## Proteins in disome-region polysome gradient fractions from DMSO-treated human HEK293 cells (rows 1–240 of 2880)

Lysates of human HEK293 cells treated with DMSO vehicle were separated on a sucrose polysome gradient. Fractions 9–10, the region where two-ribosome complexes (disomes) sediment, were pooled and their proteins precipitated for label-free analysis. This fraction is the untreated reference for studying ribosome collisions caused by drugs that trap translation factors on the ribosome.

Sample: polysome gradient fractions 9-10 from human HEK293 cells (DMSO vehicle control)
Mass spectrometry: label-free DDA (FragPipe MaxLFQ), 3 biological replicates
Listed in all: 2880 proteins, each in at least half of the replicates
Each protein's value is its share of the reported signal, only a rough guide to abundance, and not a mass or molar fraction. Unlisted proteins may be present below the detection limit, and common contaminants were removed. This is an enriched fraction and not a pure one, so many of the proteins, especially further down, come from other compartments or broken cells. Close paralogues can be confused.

1. Large ribosomal subunit protein uL4 (RPL4) [P36578] | 39000 ppm
2. Small ribosomal subunit protein uS3 (RPS3) [P23396] | 38000 ppm
3. Large ribosomal subunit protein uL10 (RPLP0) [P05388] | 32000 ppm
4. Heat shock 70 kDa protein 1A (HSPA1A) [P0DMV8] | 30000 ppm
5. Large ribosomal subunit protein uL3 (RPL3) [P39023] | 26000 ppm
6. Small ribosomal subunit protein eS4, X isoform (RPS4X) [P62701] | 24000 ppm
7. Tubulin alpha-1C chain (TUBA1C) [Q9BQE3] | 24000 ppm
8. Small ribosomal subunit protein uS2 (RPSA) [P08865] | 23000 ppm
9. Large ribosomal subunit protein uL5 (RPL11) [P62913] | 23000 ppm
10. Tubulin beta chain (TUBB) [P07437] | 19000 ppm
11. Small ribosomal subunit protein uS5 (RPS2) [P15880] | 17000 ppm
12. Small ribosomal subunit protein eS8 (RPS8) [P62241] | 17000 ppm
13. Prohibitin 1 (PHB1) [P35232] | 17000 ppm
14. Large ribosomal subunit protein eL19 (RPL19) [P84098] | 17000 ppm
15. Large ribosomal subunit protein uL15 (RPL27A) [P46776] | 15000 ppm
16. Large ribosomal subunit protein uL23 (RPL23A) [P62750] | 14000 ppm
17. Small ribosomal subunit protein RACK1 (RACK1) [P63244] | 13000 ppm
18. Large ribosomal subunit protein uL11 (RPL12) [P30050] | 13000 ppm
19. Small ribosomal subunit protein uS11 (RPS14) [P62263] | 11000 ppm
20. Large ribosomal subunit protein eL14 (RPL14) [P50914] | 11000 ppm
21. Small ribosomal subunit protein eS1 (RPS3A) [P61247] | 10000 ppm
22. Large ribosomal subunit protein eL6 (RPL6) [Q02878] | 9600 ppm
23. Prohibitin-2 (PHB2) [Q99623] | 9000 ppm
24. Large ribosomal subunit protein uL18 (RPL5) [P46777] | 8800 ppm
25. Large ribosomal subunit protein eL18 (RPL18) [Q07020] | 8600 ppm
26. Large ribosomal subunit protein uL2 (RPL8) [P62917] | 8000 ppm
27. Large ribosomal subunit protein uL30 (RPL7) [P18124] | 8000 ppm
28. Large ribosomal subunit protein uL13 (RPL13A) [P40429] | 7900 ppm
29. Large ribosomal subunit protein eL24 (RPL24) [P83731] | 7400 ppm
30. Small ribosomal subunit protein eS6 (RPS6) [P62753] | 7300 ppm
31. Large ribosomal subunit protein P1 (RPLP1) [P05386] | 7200 ppm
32. Large ribosomal subunit protein eL22 (RPL22) [P35268] | 7200 ppm
33. Large ribosomal subunit protein uL14 (RPL23) [P62829] | 6700 ppm
34. DNA-dependent protein kinase catalytic subunit (PRKDC) [P78527] | 6700 ppm
35. Elongation factor 1-alpha 1 (EEF1A1) [P68104] | 6500 ppm
36. Large ribosomal subunit protein uL6 (RPL9) [P32969] | 6400 ppm
37. Small ribosomal subunit protein eS12 (RPS12) [P25398] | 6400 ppm
38. Small ribosomal subunit protein uS9 (RPS16) [P62249] | 6100 ppm
39. Large ribosomal subunit protein eL8 (RPL7A) [P62424] | 5600 ppm
40. Small ribosomal subunit protein uS12 (RPS23) [P62266] | 5600 ppm
41. Large ribosomal subunit protein P2 (RPLP2) [P05387] | 5500 ppm
42. Small ribosomal subunit protein eS27 (RPS27) [P42677] | 5400 ppm
43. Ubiquitin-ribosomal protein eS31 fusion protein (RPS27A) [P62979] | 5100 ppm
44. Large ribosomal subunit protein uL16 (RPL10) [P27635] | 5100 ppm
45. Small ribosomal subunit protein uS17 (RPS11) [P62280] | 5100 ppm
46. Small ribosomal subunit protein uS10 (RPS20) [P60866] | 5100 ppm
47. Large ribosomal subunit protein uL1 (RPL10A) [P62906] | 5000 ppm
48. Large ribosomal subunit protein eL21 (RPL21) [P46778] | 4900 ppm
49. ADP/ATP translocase 2 (SLC25A5) [P05141] | 4800 ppm
50. Small ribosomal subunit protein uS4 (RPS9) [P46781] | 4700 ppm
51. ADP/ATP translocase 3 (SLC25A6) [P12236] | 4300 ppm
52. ATPase family AAA domain-containing protein 3A (ATAD3A) [Q9NVI7] | 4300 ppm
53. Large ribosomal subunit protein eL13 (RPL13) [P26373] | 4300 ppm
54. Large ribosomal subunit protein eL15 (RPL15) [P61313] | 4300 ppm
55. Tubulin alpha-4A chain (TUBA4A) [P68366] | 4100 ppm
56. Small ribosomal subunit protein uS7 (RPS5) [P46782] | 4100 ppm
57. Small ribosomal subunit protein eS7 (RPS7) [P62081] | 4000 ppm
58. Isoleucine--tRNA ligase, cytoplasmic (IARS1) [P41252] | 3800 ppm
59. Large ribosomal subunit protein eL31 (RPL31) [P62899] | 3500 ppm
60. Large ribosomal subunit protein eL28 (RPL28) [P46779] | 3200 ppm
61. Large ribosomal subunit protein eL20 (RPL18A) [Q02543] | 3200 ppm
62. Small ribosomal subunit protein eS10 (RPS10) [P46783] | 3100 ppm
63. Large ribosomal subunit protein uL24 (RPL26) [P61254] | 3100 ppm
64. Histone H1.2 (H1-2) [P16403] | 3000 ppm
65. Bifunctional glutamate/proline--tRNA ligase (EPRS1) [P07814] | 2900 ppm
66. Large ribosomal subunit protein uL22 (RPL17) [P18621] | 2900 ppm
67. Probable ATP-dependent RNA helicase DDX5 (DDX5) [P17844] | 2800 ppm
68. Small ribosomal subunit protein eS24 (RPS24) [P62847] | 2800 ppm
69. Small ribosomal subunit protein uS19 (RPS15) [P62841] | 2800 ppm
70. Large ribosomal subunit protein eL33 (RPL35A) [P18077] | 2800 ppm
71. Large ribosomal subunit protein eL43 (RPL37A) [P61513] | 2600 ppm
72. Heterogeneous nuclear ribonucleoprotein M (HNRNPM) [P52272] | 2500 ppm
73. Actin, cytoplasmic 1 (ACTB) [P60709] | 2400 ppm
74. Erlin-2 (ERLIN2) [O94905] | 2300 ppm
75. Large ribosomal subunit protein eL30 (RPL30) [P62888] | 2300 ppm
76. Small ribosomal subunit protein uS8 (RPS15A) [P62244] | 2300 ppm
77. Tubulin beta-4A chain (TUBB4A) [P04350] | 2300 ppm
78. Large ribosomal subunit protein eL27 (RPL27) [P61353] | 2100 ppm
79. Heterogeneous nuclear ribonucleoproteins C1/C2 (HNRNPC) [P07910] | 2000 ppm
80. Leucine--tRNA ligase, cytoplasmic (LARS1) [Q9P2J5] | 1900 ppm
81. Small ribosomal subunit protein uS13 (RPS18) [P62269] | 1800 ppm
82. Aminoacyl tRNA synthase complex-interacting multifunctional protein 2 (AIMP2) [Q13155] | 1800 ppm
83. Glyceraldehyde-3-phosphate dehydrogenase (GAPDH) [P04406] | 1800 ppm
84. Small ribosomal subunit protein eS17 (RPS17) [P08708] | 1700 ppm
85. Large ribosomal subunit protein eL34 (RPL34) [P49207] | 1700 ppm
86. Heat shock cognate 71 kDa protein (HSPA8) [P11142] | 1700 ppm
87. Arginine--tRNA ligase, cytoplasmic (RARS1) [P54136] | 1700 ppm
88. Small ribosomal subunit protein eS21 (RPS21) [P63220] | 1500 ppm
89. Cullin-associated NEDD8-dissociated protein 1 (CAND1) [Q86VP6] | 1500 ppm
90. Methionine--tRNA ligase, cytoplasmic (MARS1) [P56192] | 1500 ppm
91. Solute carrier family 25 member 3 (SLC25A3) [Q00325] | 1400 ppm
92. SERPINE1 mRNA-binding protein 1 (SERBP1) [Q8NC51] | 1400 ppm
93. Survival motor neuron protein (SMN1) [Q16637] | 1400 ppm
94. Serine/arginine-rich splicing factor 4 (SRSF4) [Q08170] | 1400 ppm
95. Vimentin (VIM) [P08670] | 1400 ppm
96. Polyadenylate-binding protein 4 (PABPC4) [Q13310] | 1400 ppm
97. Small ribosomal subunit protein eS19 (RPS19) [P39019] | 1300 ppm
98. Coatomer subunit alpha (COPA) [P53621] | 1300 ppm
99. Heat shock protein HSP 90-beta (HSP90AB1) [P08238] | 1300 ppm
100. Insulin-like growth factor 2 mRNA-binding protein 1 (IGF2BP1) [Q9NZI8] | 1300 ppm
101. Ribosomal protein eS27-like (RPS27L) [Q71UM5] | 1300 ppm
102. Very-long-chain enoyl-CoA reductase (TECR) [Q9NZ01] | 1200 ppm
103. Nucleolar RNA helicase 2 (DDX21) [Q9NR30] | 1200 ppm
104. MICOS complex subunit MIC60 (IMMT) [Q16891] | 1200 ppm
105. ATP synthase F(1) complex subunit alpha, mitochondrial (ATP5F1A) [P25705] | 1200 ppm
106. Large ribosomal subunit protein uL13m (MRPL13) [Q9BYD1] | 1200 ppm
107. Very-long-chain (3R)-3-hydroxyacyl-CoA dehydratase 3 (HACD3) [Q9P035] | 1200 ppm
108. Aspartate--tRNA ligase, cytoplasmic (DARS1) [P14868] | 1200 ppm
109. Large ribosomal subunit protein eL32 (RPL32) [P62910] | 1200 ppm
110. Stalled ribosome sensor GCN1 (GCN1) [Q92616] | 1200 ppm
111. Lysine--tRNA ligase (KARS1) [Q15046] | 1100 ppm
112. Alpha-enolase (ENO1) [P06733] | 1100 ppm
113. Polyadenylate-binding protein 1 (PABPC1) [P11940] | 1100 ppm
114. Small ribosomal subunit protein eS28 (RPS28) [P62857] | 1100 ppm
115. Spliceosome RNA helicase DDX39B (DDX39B) [Q13838] | 1100 ppm
116. Insulin receptor substrate 4 (IRS4) [O14654] | 1100 ppm
117. Exportin-2 (CSE1L) [P55060] | 1000 ppm
118. Nucleolin (NCL) [P19338] | 1000 ppm
119. ATP synthase F(1) complex subunit beta, mitochondrial (ATP5F1B) [P06576] | 1000 ppm
120. Surfeit locus protein 4 (SURF4) [O15260] | 1000 ppm
121. Pinin (PNN) [Q9H307] | 980 ppm
122. Non-selective voltage-gated ion channel VDAC1 (VDAC1) [P21796] | 960 ppm
123. Aminoacyl tRNA synthase complex-interacting multifunctional protein 1 (AIMP1) [Q12904] | 930 ppm
124. Cyclin-dependent kinase 1 (CDK1) [P06493] | 910 ppm
125. Tubulin beta-4B chain (TUBB4B) [P68371] | 900 ppm
126. Peptidyl-prolyl cis-trans isomerase A (PPIA) [P62937] | 900 ppm
127. Large ribosomal subunit protein eL38 (RPL38) [P63173] | 880 ppm
128. Double-stranded RNA-binding protein Staufen homolog 1 (STAU1) [O95793] | 860 ppm
129. Eukaryotic initiation factor 4A-III (EIF4A3) [P38919] | 850 ppm
130. Polypyrimidine tract-binding protein 1 (PTBP1) [P26599] | 850 ppm
131. Small ribosomal subunit protein eS25 (RPS25) [P62851] | 850 ppm
132. DNA mismatch repair protein Msh6 (MSH6) [P52701] | 830 ppm
133. Probable ATP-dependent RNA helicase DDX20 (DDX20) [Q9UHI6] | 820 ppm
134. Heterogeneous nuclear ribonucleoprotein U (HNRNPU) [Q00839] | 800 ppm
135. ADP/ATP translocase 1 (SLC25A4) [P12235] | 800 ppm
136. Condensin complex subunit 1 (NCAPD2) [Q15021] | 780 ppm
137. Non-selective voltage-gated ion channel VDAC2 (VDAC2) [P45880] | 780 ppm
138. Large ribosomal subunit protein bL19m (MRPL19) [P49406] | 770 ppm
139. Eukaryotic translation initiation factor 6 (EIF6) [P56537] | 770 ppm
140. Actin, alpha skeletal muscle (ACTA1) [P68133] | 760 ppm
141. Tubulin beta-6 chain (TUBB6) [Q9BUF5] | 760 ppm
142. Small ribosomal subunit protein uS15 (RPS13) [P62277] | 760 ppm
143. Ribosomal L1 domain-containing protein 1 (RSL1D1) [O76021] | 760 ppm
144. La-related protein 1 (LARP1) [Q6PKG0] | 740 ppm
145. Poly(rC)-binding protein 2 (PCBP2) [Q15366] | 740 ppm
146. Heterogeneous nuclear ribonucleoprotein U-like protein 1 (HNRNPUL1) [Q9BUJ2] | 740 ppm
147. Delta-1-pyrroline-5-carboxylate synthase (ALDH18A1) [P54886] | 730 ppm
148. Midasin (MDN1) [Q9NU22] | 730 ppm
149. Histone H1.4 (H1-4) [P10412] | 730 ppm
150. Mitochondrial 2-oxoglutarate/malate carrier protein (SLC25A11) [Q02978] | 720 ppm
151. Small ribosomal subunit protein uS12m (MRPS12) [O15235] | 720 ppm
152. Erlin-1 (ERLIN1) [O75477] | 720 ppm
153. Serine/threonine-protein phosphatase PGAM5, mitochondrial (PGAM5) [Q96HS1] | 690 ppm
154. Endoplasmic reticulum chaperone BiP (HSPA5) [P11021] | 690 ppm
155. ATP-binding cassette sub-family D member 3 (ABCD3) [P28288] | 680 ppm
156. Heterogeneous nuclear ribonucleoprotein A0 (HNRNPA0) [Q13151] | 680 ppm
157. Large ribosomal subunit protein eL29 (RPL29) [P47914] | 680 ppm
158. U5 small nuclear ribonucleoprotein 200 kDa helicase (SNRNP200) [O75643] | 680 ppm
159. Constitutive coactivator of PPAR-gamma-like protein 1 (FAM120A) [Q9NZB2] | 670 ppm
160. Exportin-1 (XPO1) [O14980] | 660 ppm
161. Large ribosomal subunit protein mL45 (MRPL45) [Q9BRJ2] | 660 ppm
162. Stress-70 protein, mitochondrial (HSPA9) [P38646] | 650 ppm
163. 116 kDa U5 small nuclear ribonucleoprotein component (EFTUD2) [Q15029] | 640 ppm
164. Fanconi anemia group I protein (FANCI) [Q9NVI1] | 630 ppm
165. Coatomer subunit beta' (COPB2) [P35606] | 630 ppm
166. 60 kDa heat shock protein, mitochondrial (HSPD1) [P10809] | 620 ppm
167. Matrin-3 (MATR3) [P43243] | 620 ppm
168. Heterogeneous nuclear ribonucleoprotein H (HNRNPH1) [P31943] | 620 ppm
169. Cytoplasmic dynein 1 heavy chain 1 (DYNC1H1) [Q14204] | 620 ppm
170. Coatomer subunit epsilon (COPE) [O14579] | 620 ppm
171. Elongation factor 2 (EEF2) [P13639] | 620 ppm
172. D-3-phosphoglycerate dehydrogenase (PHGDH) [O43175] | 610 ppm
173. RNA-binding protein with serine-rich domain 1 (RNPS1) [Q15287] | 610 ppm
174. Clathrin interactor 1 (CLINT1) [Q14677] | 600 ppm
175. Stomatin-like protein 2, mitochondrial (STOML2) [Q9UJZ1] | 600 ppm
176. Histone-binding protein RBBP4 (RBBP4) [Q09028] | 600 ppm
177. Nuclear pore complex protein Nup205 (NUP205) [Q92621] | 600 ppm
178. L-lactate dehydrogenase B chain (LDHB) [P07195] | 590 ppm
179. Nuclear mitotic apparatus protein 1 (NUMA1) [Q14980] | 590 ppm
180. Heterochromatin protein 1-binding protein 3 (HP1BP3) [Q5SSJ5] | 590 ppm
181. Eukaryotic initiation factor 4A-I (EIF4A1) [P60842] | 580 ppm
182. CTP synthase 1 (CTPS1) [P17812] | 570 ppm
183. Insulin-like growth factor 2 mRNA-binding protein 3 (IGF2BP3) [O00425] | 560 ppm
184. Peroxiredoxin-1 (PRDX1) [Q06830] | 550 ppm
185. Unconventional myosin-Id (MYO1D) [O94832] | 540 ppm
186. ATP-dependent RNA helicase DDX3X (DDX3X) [O00571] | 540 ppm
187. Large ribosomal subunit protein mL37 (MRPL37) [Q9BZE1] | 530 ppm
188. GTP-binding nuclear protein Ran (RAN) [P62826] | 530 ppm
189. Tubulin beta-2B chain (TUBB2B) [Q9BVA1] | 530 ppm
190. ATPase family AAA domain-containing protein 3B (ATAD3B) [Q5T9A4] | 530 ppm
191. Atypical kinase COQ8A, mitochondrial (COQ8A) [Q8NI60] | 520 ppm
192. Mitochondrial import inner membrane translocase subunit TIM50 (TIMM50) [Q3ZCQ8] | 520 ppm
193. Protein PRR14L (PRR14L) [Q5THK1] | 510 ppm
194. ATP-dependent RNA helicase DHX30 (DHX30) [Q7L2E3] | 510 ppm
195. T-complex protein 1 subunit delta (CCT4) [P50991] | 510 ppm
196. Pyridoxal-dependent decarboxylase domain-containing protein 1 (PDXDC1) [Q6P996] | 500 ppm
197. Ubiquitin carboxyl-terminal hydrolase 9X (USP9X) [Q93008] | 490 ppm
198. Glutamine--tRNA ligase (QARS1) [P47897] | 490 ppm
199. NADH-ubiquinone oxidoreductase 75 kDa subunit, mitochondrial (NDUFS1) [P28331] | 490 ppm
200. Coatomer subunit beta (COPB1) [P53618] | 480 ppm
201. Delta(14)-sterol reductase LBR (LBR) [Q14739] | 480 ppm
202. Heat shock protein 75 kDa, mitochondrial (TRAP1) [Q12931] | 480 ppm
203. Pre-mRNA-processing factor 19 (PRPF19) [Q9UMS4] | 480 ppm
204. RNA-binding protein 39 (RBM39) [Q14498] | 470 ppm
205. Poly [ADP-ribose] polymerase 1 (PARP1) [P09874] | 470 ppm
206. 26S proteasome non-ATPase regulatory subunit 12 (PSMD12) [O00232] | 470 ppm
207. Cofilin-1 (CFL1) [P23528] | 470 ppm
208. Apoptotic chromatin condensation inducer in the nucleus (ACIN1) [Q9UKV3] | 460 ppm
209. Sentrin-specific protease 3 (SENP3) [Q9H4L4] | 460 ppm
210. Tubulin gamma-1 chain (TUBG1) [P23258] | 460 ppm
211. Glycogenin-1 (GYG1) [P46976] | 460 ppm
212. Small ribosomal subunit protein mS39 (PTCD3) [Q96EY7] | 460 ppm
213. Electrogenic aspartate/glutamate antiporter SLC25A13, mitochondrial (SLC25A13) [Q9UJS0] | 460 ppm
214. Proteasome adapter and scaffold protein ECM29 (ECPAS) [Q5VYK3] | 460 ppm
215. Large ribosomal subunit protein eL36 (RPL36) [Q9Y3U8] | 460 ppm
216. Choline/ethanolaminephosphotransferase 1 (CEPT1) [Q9Y6K0] | 450 ppm
217. Nascent polypeptide-associated complex subunit alpha, muscle-specific form (NACA) [E9PAV3] | 450 ppm
218. Pyruvate dehydrogenase E1 component subunit alpha, somatic form, mitochondrial (PDHA1) [P08559] | 450 ppm
219. 26S proteasome non-ATPase regulatory subunit 3 (PSMD3) [O43242] | 450 ppm
220. 2-hydroxyacyl-CoA lyase 2 (ILVBL) [A1L0T0] | 440 ppm
221. SWI/SNF-related matrix-associated actin-dependent regulator of chromatin subfamily A member 5 (SMARCA5) [O60264] | 440 ppm
222. Small ribosomal subunit protein mS22 (MRPS22) [P82650] | 430 ppm
223. Eukaryotic translation initiation factor 3 subunit A (EIF3A) [Q14152] | 430 ppm
224. Unconventional myosin-Ib (MYO1B) [O43795] | 430 ppm
225. Small nuclear ribonucleoprotein Sm D1 (SNRPD1) [P62314] | 430 ppm
226. Keratin, type I cytoskeletal 18 (KRT18) [P05783] | 430 ppm
227. Serine/arginine repetitive matrix protein 2 (SRRM2) [Q9UQ35] | 420 ppm
228. Large ribosomal subunit protein uL4m (MRPL4) [Q9BYD3] | 420 ppm
229. ATP-dependent RNA helicase A (DHX9) [Q08211] | 420 ppm
230. DBIRD complex subunit ZNF326 (ZNF326) [Q5BKZ1] | 420 ppm
231. Splicing factor 3B subunit 1 (SF3B1) [O75533] | 410 ppm
232. Glutamate-rich WD repeat-containing protein 1 (GRWD1) [Q9BQ67] | 410 ppm
233. Actin-like protein 6A (ACTL6A) [O96019] | 410 ppm
234. Coatomer subunit gamma-1 (COPG1) [Q9Y678] | 410 ppm
235. Myb-binding protein 1A (MYBBP1A) [Q9BQG0] | 410 ppm
236. U5 small nuclear ribonucleoprotein 40 kDa protein (SNRNP40) [Q96DI7] | 410 ppm
237. Serpin H1 (SERPINH1) [P50454] | 410 ppm
238. Gem-associated protein 4 (GEMIN4) [P57678] | 410 ppm
239. Zinc finger protein 512 (ZNF512) [Q96ME7] | 400 ppm
240. GTP-binding protein 4 (GTPBP4) [Q9BZE4] | 400 ppm

Ribosomal proteins of both subunits and the ribosome-associated scaffold RACK1 dominate, as expected for a fraction of translating ribosomes, and elongation factor EEF1A1 is also prominent. Tubulins, HSPA1A, prohibitins and mitochondrial ADP/ATP translocases probably co-sediment as large complexes or membrane fragments, so this is a crude fraction rather than purified ribosomes.